Staphylococcus aureus moaB Molybdenum cofactor biosynthesis protein B

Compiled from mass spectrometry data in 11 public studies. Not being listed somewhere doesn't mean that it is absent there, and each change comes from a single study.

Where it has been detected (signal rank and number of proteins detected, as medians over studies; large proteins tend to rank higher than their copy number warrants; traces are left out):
  cultured cells; no. 420 of 1300 (10 studies, middle half 400 to 460)

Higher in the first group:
  16 h vs 3 h of growth — cells of Staphylococcus aureus USA300 LAC grown in TSB — 1.9-fold (n=4)
  16 h vs 3 h of growth — secreted proteins from Staphylococcus aureus USA300 LAC cultures grown in TSB — 2.6-fold (n=4)

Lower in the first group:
  crizotinib (0.5x MIC, 2 h) vs untreated — S. aureus Newman cultured in TSB — 2.2-fold (n=3)
  500 µM 2,2-dipyridyl (6 h) vs untreated — Staphylococcus aureus USA300 LAC wild-type cells grown in TSB — 1.7-fold (n=3)
  6 µM L15 (5 h) vs DMSO — Staphylococcus aureus USA300 Lac (JE2) cells — 1.7-fold (n=4)
  growth on bovine serum vs growth on BHI — Staphylococcus aureus JE2 (MRSA) cultures grown on agar — 1.9-fold (n=5)
  growth in milk vs growth on BHI — Staphylococcus aureus JE2 (MRSA) cultures grown on agar — 3.3-fold (n=5)
  growth in milk vs growth on bovine serum — Staphylococcus aureus JE2 (MRSA) cultures grown on agar — 1.5-fold (n=5)